# At5g61310 – Probable cytochrome c oxidase subunit 5C-3, Arabidopsis thaliana

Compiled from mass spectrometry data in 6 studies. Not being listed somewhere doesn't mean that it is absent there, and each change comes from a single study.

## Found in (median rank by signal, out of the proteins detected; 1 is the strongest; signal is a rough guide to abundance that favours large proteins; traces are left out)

root — #420 of 7600 (3 studies, 280 to 720)
shoot — #950 of 6100 (2 studies, 480 to 1400)
seed — #2700 of 7800 (1 study)
whole plant — #5300 of 10000 (1 study)

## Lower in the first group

whole seedlings of Arabidopsis thaliana Col-0 grown 3 days in the dark; 72 h white light vs 0 h (etiolated): 1.6-fold (n=3)
whole seedlings of Arabidopsis thaliana Col-0 grown 3 days in the dark; 96 h white light vs 0 h (etiolated): 2.3-fold (n=3)